**PGC Gastricsin, Sus scrofa**

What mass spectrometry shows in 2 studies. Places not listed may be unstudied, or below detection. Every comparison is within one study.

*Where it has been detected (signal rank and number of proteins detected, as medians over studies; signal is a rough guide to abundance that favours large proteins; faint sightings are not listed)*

* stomach pylorus	no. 570 of 3000 (1 study)
* stomach fundus	no. 680 of 2400 (1 study)

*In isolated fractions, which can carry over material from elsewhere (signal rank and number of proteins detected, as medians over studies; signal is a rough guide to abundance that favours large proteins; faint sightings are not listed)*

* gastric parietal cells, stimulation-associated vesicles	no. 150 of 2400 (1 study)
* gastric parietal cells, tubulovesicles	no. 230 of 2400 (1 study)